## ACOT4 (Acyl-CoA thioesterase 4), Oryctolagus cuniculus

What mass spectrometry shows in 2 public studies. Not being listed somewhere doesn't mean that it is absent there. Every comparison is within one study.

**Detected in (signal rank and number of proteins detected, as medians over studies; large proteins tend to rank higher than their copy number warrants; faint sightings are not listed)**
- heart left ventricle  rank 710 of 4300 (1 study)
- liver  rank 700 of 1100 (1 study)
- liver (Oryctolagus cuniculus with Rabbit haemorrhagic disease virus)  rank 770 of 1200 (1 study)